# TG 16:1_18:1_20:2

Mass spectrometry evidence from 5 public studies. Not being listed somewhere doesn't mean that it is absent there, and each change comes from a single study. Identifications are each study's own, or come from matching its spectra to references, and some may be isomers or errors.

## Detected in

• right ventricle (Ovis aries)	2 studies
• HEK293 cells (Homo sapiens)	1 study
• bone (Homo sapiens)	1 study

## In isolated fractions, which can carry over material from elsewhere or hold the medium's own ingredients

• skeletal muscle, mitochondria (Mus musculus)	1 study